Tirapazamine-resistant versus parental mouse MH22a hepatoma cells: protein changes [1-189 of 1137]

Tirapazamine is an anticancer N-oxide that enzymes such as NADPH:cytochrome P450 reductase reduce by one electron to a radical, which under aerobic conditions redox-cycles with oxygen and causes oxidative stress. A resistant subline of the mouse hepatoma line MH22a was derived by growing cells in 5 µM tirapazamine for several months and then passaging them in the drug. Whole-cell proteomes of this subline were compared with the untreated parental line. The resistant cells also grew much more slowly than the parental cells.

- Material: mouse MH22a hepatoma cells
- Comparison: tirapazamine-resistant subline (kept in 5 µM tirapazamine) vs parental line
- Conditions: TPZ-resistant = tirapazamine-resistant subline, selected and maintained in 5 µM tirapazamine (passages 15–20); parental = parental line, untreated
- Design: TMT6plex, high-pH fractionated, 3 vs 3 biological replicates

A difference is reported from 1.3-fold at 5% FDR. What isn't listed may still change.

Of 6303 proteins tested, 631 were higher and 506 lower in “TPZ-resistant” than in “parental”.

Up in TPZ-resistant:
- Alpl – Alkaline phosphatase, tissue-nonspecific isozyme — 9.7-fold, 3/3 agree, q=8e-06
- Col12a1 – Collagen alpha-1(XII) chain — 9.3-fold, 3/3 agree, q=4e-07
- Hmgn2 – Non-histone chromosomal protein HMG-17 — 6.2-fold, 3/3 agree, q=0.001
- Alcam – CD166 antigen — 5.7-fold, 3/3 agree, q=6e-06
- Ct55 – Cancer/testis antigen 55 — 5.3-fold, 3/3 agree, q=0.0008
- Aldh1a1 – Aldehyde dehydrogenase 1A1 — 5-fold, 3/3 agree, q=4e-06
- Aldh3a1 – Aldehyde dehydrogenase, dimeric NADP-preferring — 5-fold, 3/3 agree, q=7e-06
- Adh7 – All-trans-retinol dehydrogenase [NAD(+)] ADH7 — 4.8-fold, 3/3 agree, q=1e-06
- Eml1 – Echinoderm microtubule-associated protein-like 1 — 4.6-fold, 3/3 agree, q=4e-06
- Des – Desmin — 4.6-fold, 3/3 agree, q=7e-05
- Arhgap18 – Rho GTPase-activating protein 18 — 4.4-fold, 3/3 agree, q=7e-06
- Hmgn1 – Non-histone chromosomal protein HMG-14 — 3.9-fold, 3/3 agree, q=0.004
- Vnn1 – Pantetheinase — 3.8-fold, 3/3 agree, q=7e-05
- Pomp – Proteasome maturation protein — 3.6-fold, 3/3 agree, q=5e-05
- Akap12 – A-kinase anchor protein 12 — 3.6-fold, 3/3 agree, q=7e-06
- Dglucy – Protein 9030617O03Rik — 3.5-fold, 3/3 agree, q=8e-06
- Aldh3b1 – Aldehyde dehydrogenase — 3.5-fold, 3/3 agree, q=3e-05
- Aldh1a7 – Aldehyde dehydrogenase family 1, subfamily A7 — 3.4-fold, 3/3 agree, q=1e-05
- Gclc – Glutamate--cysteine ligase catalytic subunit — 3.4-fold, 3/3 agree, q=1e-06
- Ak1 – Adenylate kinase isoenzyme 1 — 3.4-fold, 3/3 agree, q=3e-05
- Cryab – Alpha-crystallin B chain — 3.3-fold, 3/3 agree, q=2e-05
- Igtp – Immunity-related GTPase family M protein 3 — 3.3-fold, 3/3 agree, q=3e-05
- Ccdc80 – Coiled-coil domain-containing protein 80 — 3.1-fold, 3/3 agree, q=3e-05
- Gja1 – Gap junction alpha-1 protein — 3-fold, 3/3 agree, q=0.0002
- Slc1a4 – Neutral amino acid transporter A — 2.8-fold, 3/3 agree, q=3e-06
- Actg2 – Actin, gamma-enteric smooth muscle — 2.8-fold, 3/3 agree, q=0.0003
- Folr1 – Folate receptor alpha — 2.8-fold, 3/3 agree, q=9e-05
- Gsto1 – Glutathione S-transferase omega-1 — 2.7-fold, 3/3 agree, q=1e-05
- Chn2 – Beta-chimaerin — 2.7-fold, 3/3 agree, q=0.0001
- H1-4 – Histone H1.4 — 2.6-fold, 3/3 agree, q=0.005
- Ampd3 – AMP deaminase 3 — 2.6-fold, 3/3 agree, q=7e-06
- Gstm5 – Glutathione S-transferase Mu 5 — 2.6-fold, 3/3 agree, q=2e-05
- Dppa4 – Developmental pluripotency-associated protein 4 — 2.6-fold, 3/3 agree, q=0.0002
- Cbr3 – Carbonyl reductase [NADPH] 3 — 2.6-fold, 3/3 agree, q=1e-06
- Hmga1 – High mobility group protein HMG-I/HMG-Y — 2.6-fold, 3/3 agree, q=0.009
- H1-3 – Histone H1.3 — 2.6-fold, 3/3 agree, q=0.01
- Cbs – Cystathionine beta-synthase — 2.6-fold, 3/3 agree, q=5e-05
- Abcb1a – ATP-dependent translocase ABCB1 — 2.6-fold, 3/3 agree, q=0.0004
- Snx3 – Sorting nexin-3 — 2.5-fold, 3/3 agree, q=0.0004
- Adh1 – Alcohol dehydrogenase 1 — 2.5-fold, 3/3 agree, q=0.0003
- Mt2 – Metallothionein-2 — 2.4-fold, 3/3 agree, q=0.0004
- Slc22a23 – Solute carrier family 22 member 23 — 2.4-fold, 3/3 agree, q=6e-06
- Ahr – Aryl hydrocarbon receptor — 2.4-fold, 3/3 agree, q=1e-05
- Acyp2 – Acylphosphatase-2 — 2.4-fold, 3/3 agree, q=8e-05
- Gstm1 – Glutathione S-transferase Mu 1 — 2.4-fold, 3/3 agree, q=8e-06
- Styk1 – Tyrosine-protein kinase STYK1 — 2.4-fold, 3/3 agree, q=6e-05
- Abcc3 – ATP-binding cassette sub-family C member 3 — 2.4-fold, 3/3 agree, q=8e-05
- Atpif1 – ATPase inhibitor, mitochondrial — 2.4-fold, 3/3 agree, q=0.004
- Eng – Endoglin — 2.4-fold, 3/3 agree, q=6e-05
- Golm1 – Golgi membrane protein 1 — 2.3-fold, 3/3 agree, q=7e-06
- Borcs6 – BLOC-1-related complex subunit 6 — 2.3-fold, 3/3 agree, q=0.005
- Ugdh – UDP-glucose 6-dehydrogenase — 2.3-fold, 3/3 agree, q=0.007
- Dppa2 – Developmental pluripotency associated 2 — 2.3-fold, 3/3 agree, q=0.0001
- Irf2bpl – Probable E3 ubiquitin-protein ligase IRF2BPL — 2.2-fold, 3/3 agree, q=7e-06
- Fbxo21 – F-box only protein 21 — 2.2-fold, 3/3 agree, q=0.007
- Irgm1 – Immunity-related GTPase family M protein 1 — 2.2-fold, 3/3 agree, q=2e-05
- Entpd5 – Ectonucleoside triphosphate diphosphohydrolase 5 — 2.2-fold, 3/3 agree, q=5e-05
- Ftl1 – Ferritin light chain 1 — 2.2-fold, 3/3 agree, q=0.002
- Apoe – Apolipoprotein E — 2.2-fold, 3/3 agree, q=0.0003
- Mvp – Major vault protein — 2.2-fold, 3/3 agree, q=0.0004
- Icam1 – Intercellular adhesion molecule 1 — 2.2-fold, 3/3 agree, q=5e-05
- Anxa1 – Annexin A1 — 2.2-fold, 3/3 agree, q=1e-05
- Elfn2 – Protein phosphatase 1 regulatory subunit 29 — 2.1-fold, 3/3 agree, q=0.0002
- Abhd4 – Protein ABHD4 — 2.1-fold, 3/3 agree, q=2e-05
- Lnx2 – Ligand of Numb protein X 2 — 2.1-fold, 3/3 agree, q=0.02
- Mcam – Cell surface glycoprotein MUC18 — 2.1-fold, 3/3 agree, q=0.0006
- Nlrp4f – NACHT, LRR and PYD domains-containing protein 4F — 2.1-fold, 3/3 agree, q=0.0003
- Sik2 – Serine/threonine-protein kinase SIK2 — 2.1-fold, 3/3 agree, q=0.0006
- Ifi47 – GTP-binding protein — 2.1-fold, 3/3 agree, q=0.0006
- Trim12c – Protein Trim12c — 2.1-fold, 3/3 agree, q=1e-05
- Ephx1 – Epoxide hydrolase 1 — 2.1-fold, 3/3 agree, q=1e-05
- Ptms – Parathymosin — 2-fold, 3/3 agree, q=0.0007
- Cat – Catalase — 2-fold, 3/3 agree, q=7e-06
- Gbe1 – 1,4-alpha-glucan-branching enzyme — 2-fold, 3/3 agree, q=1e-05
- Gsta4 – Glutathione S-transferase A4 — 2-fold, 3/3 agree, q=0.0001
- Limch1 – LIM and calponin homology domains-containing protein 1 — 2-fold, 3/3 agree, q=0.0003
- Aspm – Abnormal spindle-like microcephaly-associated protein homolog — 2-fold, 3/3 agree, q=8e-05
- Ccn1 – CCN family member 1 — 2-fold, 3/3 agree, q=0.006
- Acy3 – N-acyl-aromatic-L-amino acid amidohydrolase (carboxylate-forming) — 2-fold, 3/3 agree, q=0.0004
- Slco2a1 – Solute carrier organic anion transporter family member 2A1 — 2-fold, 3/3 agree, q=0.0004
- Dzip3 – E3 ubiquitin-protein ligase DZIP3 — 2-fold, 3/3 agree, q=8e-06
- Slc4a2 – Anion exchange protein — 1.9-fold, 3/3 agree, q=3e-05
- Grn – Progranulin — 1.9-fold, 3/3 agree, q=0.0005
- Cd47 – Leukocyte surface antigen CD47 — 1.9-fold, 3/3 agree, q=3e-05
- Mpp1 – 55 kDa erythrocyte membrane protein — 1.9-fold, 3/3 agree, q=7e-06
- Snx10 – Sorting nexin-10 — 1.9-fold, 3/3 agree, q=0.0007
- Hspa13 – Heat shock 70 kDa protein 13 — 1.9-fold, 3/3 agree, q=5e-05
- Ago1 – Protein argonaute-1 — 1.9-fold, 3/3 agree, q=0.0002
- Nusap1 – Nucleolar and spindle-associated protein 1 — 1.9-fold, 3/3 agree, q=0.001
- Cpt1c – Palmitoyl thioesterase CPT1C — 1.9-fold, 3/3 agree, q=0.006
- Serf2 – Small EDRK-rich factor 2 — 1.9-fold, 3/3 agree, q=0.01
- Meaf6 – Chromatin modification-related protein MEAF6 — 1.9-fold, 3/3 agree, q=0.007
- Naaa – N-acylethanolamine-hydrolyzing acid amidase — 1.9-fold, 3/3 agree, q=0.0007
- Usp25 – Ubiquitin carboxyl-terminal hydrolase 25 — 1.9-fold, 3/3 agree, q=3e-05
- Hspa1b – Heat shock 70 kDa protein 1B — 1.9-fold, 3/3 agree, q=0.0001

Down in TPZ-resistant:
- Ldhb – L-lactate dehydrogenase B chain — 6.3-fold, 3/3 agree, q=4e-06
- Ptgs2 – Prostaglandin G/H synthase 2 — 4.3-fold, 3/3 agree, q=3e-05
- Ptgs1 – Prostaglandin G/H synthase 1 — 4.1-fold, 3/3 agree, q=5e-05
- Slc2a3 – Solute carrier family 2, facilitated glucose transporter member 3 — 3.9-fold, 3/3 agree, q=1e-05
- Padi3 – Protein-arginine deiminase type-3 — 3.2-fold, 3/3 agree, q=3e-06
- Cd44 – CD44 antigen — 3.1-fold, 3/3 agree, q=6e-06
- Cd63 – CD63 antigen — 2.9-fold, 3/3 agree, q=3e-05
- Fdps – Farnesyl pyrophosphate synthase — 2.8-fold, 3/3 agree, q=4e-05
- Eps8 – Epidermal growth factor receptor kinase substrate 8 — 2.7-fold, 3/3 agree, q=5e-05
- Cd274 – CD274 antigen — 2.7-fold, 3/3 agree, q=0.0001
- Slc7a1 – High affinity cationic amino acid transporter 1 — 2.6-fold, 3/3 agree, q=4e-05
- Gsn – Gelsolin — 2.6-fold, 3/3 agree, q=0.0007
- Krt7 – Keratin, type II cytoskeletal 7 — 2.6-fold, 3/3 agree, q=6e-06
- G6pdx – Glucose-6-phosphate 1-dehydrogenase X — 2.5-fold, 3/3 agree, q=0.0003
- Slc38a2 – Sodium-coupled neutral amino acid symporter 2 — 2.5-fold, 3/3 agree, q=2e-05
- Grb14 – Growth factor receptor bound protein 14 — 2.5-fold, 3/3 agree, q=2e-05
- Upp1 – Uridine phosphorylase 1 — 2.5-fold, 3/3 agree, q=8e-05
- Runx1 – Runt related transcription factor 1, isoform CRA_c — 2.4-fold, 3/3 agree, q=0.0008
- Sqle – Squalene monooxygenase — 2.4-fold, 3/3 agree, q=5e-05
- Lamc2 – Laminin subunit gamma-2 — 2.4-fold, 3/3 agree, q=9e-05
- Padi4 – Protein-arginine deiminase type-4 — 2.3-fold, 3/3 agree, q=0.0001
- Degs1 – Sphingolipid delta(4)-desaturase DES1 — 2.3-fold, 3/3 agree, q=1e-05
- Adgrg3 – Adhesion G protein-coupled receptor G3 — 2.2-fold, 3/3 agree, q=0.0003
- Ckb – Creatine kinase B-type — 2.2-fold, 3/3 agree, q=0.0007
- Nagpa – N-acetylglucosamine-1-phosphodiester alpha-N-acetylglucosaminidase — 2.2-fold, 3/3 agree, q=0.0001
- Baiap2l1 – BAR/IMD domain-containing adapter protein 2-like 1 — 2.1-fold, 3/3 agree, q=7e-06
- Plod3 – Multifunctional procollagen lysine hydroxylase and glycosyltransferase LH3 — 2.1-fold, 3/3 agree, q=1e-05
- Cldn6 – Claudin — 2.1-fold, 3/3 agree, q=0.0002
- Por – NADPH--cytochrome P450 reductase — 2-fold, 3/3 agree, q=7e-06
- Dhfr – Dihydrofolate reductase — 2-fold, 3/3 agree, q=5e-05
- Idi1 – Isopentenyl-diphosphate Delta-isomerase 1 — 2-fold, 3/3 agree, q=4e-05
- Dtd1 – D-aminoacyl-tRNA deacylase 1 — 2-fold, 3/3 agree, q=5e-05
- Cox4i2 – Cytochrome c oxidase subunit 4 isoform 2, mitochondrial — 2-fold, 3/3 agree, q=8e-05
- Radil – Ras-associating and dilute domain-containing protein — 2-fold, 3/3 agree, q=8e-05
- Optn – Optineurin — 2-fold, 3/3 agree, q=0.0005
- Cdkn2aipnl – CDKN2AIP N-terminal-like protein — 2-fold, 3/3 agree, q=7e-05
- Riok2 – Serine/threonine-protein kinase RIO2 — 1.9-fold, 3/3 agree, q=2e-05
- S100a11 – Protein S100-A11 — 1.9-fold, 3/3 agree, q=0.0004
- Skic2 – Superkiller complex protein 2 — 1.9-fold, 3/3 agree, q=6e-05
- Ifrd1 – Interferon-related developmental regulator 1 — 1.9-fold, 3/3 agree, q=0.0001
- Prkar1a – cAMP-dependent protein kinase type I-alpha regulatory subunit — 1.9-fold, 3/3 agree, q=3e-05
- Stom – Stomatin — 1.9-fold, 3/3 agree, q=0.001
- Egr1 – Early growth response protein 1 — 1.9-fold, 3/3 agree, q=0.02
- Aldoc – Fructose-bisphosphate aldolase C — 1.8-fold, 3/3 agree, q=3e-05
- Ssna1 – Microtubule nucleation factor SSNA1 — 1.8-fold, 3/3 agree, q=0.004
- Ndufb11 – NADH dehydrogenase [ubiquinone] 1 beta subcomplex subunit 11, mitochondrial — 1.8-fold, 3/3 agree, q=0.0002
- Acsl3 – Fatty acid CoA ligase Acsl3 — 1.8-fold, 3/3 agree, q=0.0006
- Ireb2 – Iron-responsive element-binding protein 2 — 1.8-fold, 3/3 agree, q=0.0005
- Rabepk – Rab9 effector protein with kelch motifs — 1.8-fold, 3/3 agree, q=0.0001
- Plgrkt – Plasminogen receptor (KT) — 1.8-fold, 3/3 agree, q=3e-05
- Cox19 – Cytochrome c oxidase assembly protein COX19 — 1.8-fold, 3/3 agree, q=0.02
- Iap – IgE-binding protein — 1.8-fold, 3/3 agree, q=3e-05
- Esf1 – ESF1 homolog — 1.8-fold, 3/3 agree, q=7e-06
- Nsfl1c – NSFL1 cofactor p47 — 1.8-fold, 3/3 agree, q=4e-05
- Steap1 – STEAP1 protein — 1.8-fold, 3/3 agree, q=0.0003
- Sfmbt2 – Scm-like with four MBT domains protein 2 — 1.8-fold, 3/3 agree, q=0.001
- Crabp2 – Cellular retinoic acid-binding protein 2 — 1.8-fold, 3/3 agree, q=0.0004
- Abhd12 – Lysophosphatidylserine lipase ABHD12 — 1.8-fold, 3/3 agree, q=0.0001
- Skic3 – Superkiller complex protein 3 — 1.8-fold, 3/3 agree, q=0.0007
- Cyrib – CYFIP-related Rac1 interactor B — 1.8-fold, 3/3 agree, q=5e-05
- Ddx31 – ATP-dependent DNA helicase DDX31 — 1.8-fold, 3/3 agree, q=5e-05
- Myo5b – Myosin Vb, isoform CRA_a — 1.8-fold, 3/3 agree, q=1e-05
- Dhcr7 – 7-dehydrocholesterol reductase — 1.8-fold, 3/3 agree, q=0.0004
- Gapvd1 – GTPase-activating protein and VPS9 domain-containing protein 1 — 1.7-fold, 3/3 agree, q=2e-05
- Fasn – Fatty acid synthase — 1.7-fold, 3/3 agree, q=2e-05
- Cox17 – Cytochrome c oxidase copper chaperone — 1.7-fold, 3/3 agree, q=0.001
- Lrba – Lipopolysaccharide-responsive and beige-like anchor protein — 1.7-fold, 3/3 agree, q=7e-05
- Hsd17b12 – Very-long-chain 3-oxoacyl-CoA reductase — 1.7-fold, 3/3 agree, q=0.0003
- Dnajc21 – DnaJ homolog subfamily C member 21 — 1.7-fold, 3/3 agree, q=9e-05
- Fkbp1a – Peptidyl-prolyl cis-trans isomerase FKBP1A — 1.7-fold, 3/3 agree, q=7e-05
- Pmvk – Phosphomevalonate kinase — 1.7-fold, 3/3 agree, q=0.0001
- Tgfb3 – Transforming growth factor beta-3 proprotein — 1.7-fold, 3/3 agree, q=0.0003
- Mdh2 – Malate dehydrogenase, mitochondrial — 1.7-fold, 3/3 agree, q=6e-05
- Znf622 – Cytoplasmic 60S subunit biogenesis factor ZNF622 — 1.7-fold, 3/3 agree, q=1e-05
- Enc1 – Ectoderm-neural cortex protein 1 — 1.7-fold, 3/3 agree, q=0.002
- Cert1 – Ceramide transfer protein — 1.7-fold, 3/3 agree, q=0.0001
- Hspa5 – Endoplasmic reticulum chaperone BiP — 1.7-fold, 3/3 agree, q=5e-05
- Sigirr – Single Ig IL-1-related receptor — 1.7-fold, 3/3 agree, q=0.0008
- Cers2 – Ceramide synthase 2 — 1.7-fold, 3/3 agree, q=5e-05
- Fscn1 – Fascin — 1.7-fold, 3/3 agree, q=3e-05
- Got1 – Aspartate aminotransferase, cytoplasmic — 1.7-fold, 3/3 agree, q=0.0002
- Scarb1 – Scavenger receptor class B member 1 — 1.7-fold, 3/3 agree, q=0.001
- Atrn – Attractin — 1.7-fold, 3/3 agree, q=0.0006
- Tmco1 – Transmembrane and coiled-coil domain-containing protein 1 — 1.7-fold, 3/3 agree, q=5e-05
- Slc16a1 – Monocarboxylate transporter 1 — 1.7-fold, 3/3 agree, q=0.0002
- Myo10 – Unconventional myosin-X — 1.7-fold, 3/3 agree, q=7e-05
- Slc39a6 – Zinc transporter ZIP6 — 1.7-fold, 3/3 agree, q=0.002
- Tecpr1 – Tectonin beta-propeller repeat-containing protein 1 — 1.7-fold, 3/3 agree, q=0.0007
- Sh2b2 – SH2B adapter protein 2 — 1.7-fold, 3/3 agree, q=0.0004
- Mvd – Diphosphomevalonate decarboxylase — 1.7-fold, 3/3 agree, q=0.001
- Gm561 – Gene model 561, (NCBI) — 1.7-fold, 3/3 agree, q=0.0004
- Ltv1 – Protein LTV1 homolog — 1.7-fold, 3/3 agree, q=0.0002
- Dph5 – Diphthine methyl ester synthase — 1.6-fold, 3/3 agree, q=0.0004
- Vill – Villin-like protein — 1.6-fold, 3/3 agree, q=0.002

Several aldehyde dehydrogenases (Aldh1a1, Aldh3a1, Aldh3b1, Aldh1a7), the alcohol dehydrogenase Adh7, the glutathione-synthesis enzyme Gclc and glutathione S-transferase omega-1 are higher in the resistant cells. NADPH:cytochrome P450 reductase, which activates tirapazamine, is about twofold lower. Because the comparison is a single subline obtained by long selection, harvested in the presence of drug and proliferating more slowly, some changes may reflect drift during selection or growth rate rather than resistance itself.